Proteins co-purifying with GFP-tagged CMTR-2 from C. elegans embryo extracts

CMTR-2 is the cap-adjacent methyltransferase that 2'-O-methylates the second transcribed nucleotide of RNA polymerase II transcripts. GFP-3xFLAG-tagged CMTR-2, expressed from its endogenous gene, was captured from C. elegans embryo extracts with anti-GFP nanobody beads. The captured proteins were compared with those bound to control agarose beads.

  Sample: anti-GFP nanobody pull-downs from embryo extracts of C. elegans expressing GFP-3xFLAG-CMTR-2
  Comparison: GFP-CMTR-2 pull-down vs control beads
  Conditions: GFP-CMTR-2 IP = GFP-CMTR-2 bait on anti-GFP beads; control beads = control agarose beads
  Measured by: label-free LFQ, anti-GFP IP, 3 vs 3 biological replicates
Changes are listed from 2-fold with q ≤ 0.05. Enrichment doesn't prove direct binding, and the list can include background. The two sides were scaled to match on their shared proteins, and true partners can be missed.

Of 631 proteins tested, 1 was enriched.

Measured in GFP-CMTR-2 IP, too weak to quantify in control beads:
  Cap-specific mRNA (nucleoside-2'-O-)-methyltransferase 2 (cmtr-2); 3/3 replicates

CMTR-2 itself was detected in all three GFP captures and not on control beads, confirming capture of the bait.